== Mus musculus Pituitary adenylate cyclase-activating polypeptide type I receptor (Adcyap1r1) [P70205] ==

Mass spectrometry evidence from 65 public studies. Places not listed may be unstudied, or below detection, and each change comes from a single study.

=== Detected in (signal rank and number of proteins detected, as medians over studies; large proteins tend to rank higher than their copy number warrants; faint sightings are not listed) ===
spinal cord stem cell cultures; #1000 of 7700 (1 study)
cortex; #1600 of 6700 (1 study)
olfactory bulb; #1400 of 3600 (1 study)
hypothalamus; #2000 of 6200 (6 studies, 1300 to 2400)
cerebellum; #1900 of 4400 (4 studies, 1300 to 3200)
striatum; #2900 of 7800 (3 studies, 1900 to 4400)
thalamus; #3200 of 8800 (1 study)
cerebral cortex; #2900 of 6300 (7 studies, 1700 to 4500)
hippocampus; #2700 of 5300 (15 studies, middle half 2700 to 3200)
brain; #3400 of 6800 (18 studies, middle half 2800 to 4200)
astrocytes; #3200 of 6200 (1 study)
prefrontal cortex; #3400 of 5100 (1 study)
nucleus accumbens; #3500 of 5400 (1 study)
primary neurons; #5700 of 9200 (1 study)

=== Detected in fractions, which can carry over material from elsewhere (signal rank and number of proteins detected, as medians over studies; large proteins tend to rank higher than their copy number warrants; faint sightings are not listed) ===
striatum, synaptosomes; #1400 of 7800 (1 study)
hippocampus, synaptosomes; #1600 of 8100 (1 study)
cerebral cortex, synaptosomes; #1800 of 8100 (1 study)

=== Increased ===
lysolecithin lesion at 14 dpi vs no injection — corpus callosum of mice — quantified only in 14 dpi (n=5)
glutamatergic neuron-specific Fbxo7 knockout vs wild type — synaptic membrane fraction from striatum of mice — 1.6x (n=3)

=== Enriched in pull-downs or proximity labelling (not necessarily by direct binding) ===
anti-Neuroligin 2 IP vs anti-Gria2/3 control IP — immunoprecipitates from mouse olfactory bulb extract — 2.4x (n=4)

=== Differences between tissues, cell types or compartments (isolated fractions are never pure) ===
dorsal spinal cord vs dorsal root ganglia — Mus musculus — quantified only in Spinal cord (n=6)
hippocampus vs cerebral cortex — Mus musculus — 2.6x higher (n=16)

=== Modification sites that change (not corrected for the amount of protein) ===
S465 phosphorylation (P70205): high KCl (56 mM, 5 min) vs low KCl (5.6 mM, 5 min) — cultured hippocampal neurons from mouse embryos (DIV21) — 1.5x higher (n=4)